Title: Heterogeneous nuclear ribonucleoprotein H3 (HNRNPH3) in Sus scrofa

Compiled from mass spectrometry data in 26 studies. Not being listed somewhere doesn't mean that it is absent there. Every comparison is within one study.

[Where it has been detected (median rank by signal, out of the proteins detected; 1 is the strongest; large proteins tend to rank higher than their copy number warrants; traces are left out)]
pancreatic ductal organoids: no. 560 of 8300 (1 study)
cecum: no. 460 of 3500 (1 study)
endometrium: no. 570 of 5100 (1 study)
lung: no. 540 of 4200 (2 studies, 440 to 640)
longissimus dorsi muscle: no. 620 of 5100 (1 study)
lung: no. 600 of 4600 (1 study)
glomerulus: no. 360 of 1400 (1 study)
pancreas: no. 810 of 6500 (2 studies, 800 to 820)
distal colon: no. 600 of 3200 (1 study)
ileum: no. 620 of 3300 (1 study)
airway leukocytes: no. 530 of 2400 (1 study)
proximal colon: no. 740 of 3500 (1 study)
lung lower lobe: no. 730 of 3200 (1 study)
lung upper lobe: no. 720 of 2900 (1 study)
small intestine submucosa: no. 500 of 1300 (1 study)
peripheral blood mononuclear cells: no. 760 of 2800 (1 study)
granulosa cells: no. 910 of 3700 (2 studies, 660 to 1200)
duodenum: no. 890 of 3500 (1 study)
liver: no. 1100 of 5600 (1 study)
IPEC-J2 cells: no. 790 of 2000 (1 study)
IPEC-J2 cells (Sus scrofa with Salmonella enterica): no. 840 of 2100 (1 study)
stomach pylorus: no. 1100 of 3000 (1 study)
breast: no. 930 of 2200 (1 study)
vocal fold: no. 850 of 1600 (1 study)
kidney: no. 1200 of 3300 (1 study)
artery: no. 1000 of 2100 (1 study)
heart left ventricle: no. 1300 of 3500 (1 study)
heart: no. 890 of 1400 (1 study)
skeletal muscle: no. 1400 of 3000 (1 study)
cerebral cortex: no. 1800 of 4600 (1 study)
left atrium: no. 1900 of 5200 (1 study)
right ventricle: no. 1900 of 5000 (1 study)
left ventricle: no. 1900 of 5000 (1 study)
caudate nucleus: no. 2000 of 5100 (1 study)
pituitary gland: no. 2200 of 6400 (1 study)
anterior pituitary cells: no. 2300 of 6400 (1 study)
right atrium: no. 2000 of 5200 (1 study)
stomach fundus: no. 1400 of 2400 (1 study)
jejunum: no. 2000 of 3500 (1 study)

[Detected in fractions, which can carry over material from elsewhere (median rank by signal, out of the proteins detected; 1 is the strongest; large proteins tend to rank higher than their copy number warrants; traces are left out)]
artery, decellularized extracellular matrix: no. 710 of 2400 (1 study)

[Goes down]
6 months vs 0 months old, large-body Lijiang pigs [longissimus dorsi muscle of large-body Lijiang pigs]: 2.8x (n=3)
6 months vs 0 months old, small-body Lijiang pigs [longissimus dorsi muscle of small-body Lijiang pigs]: 2.7x (n=3)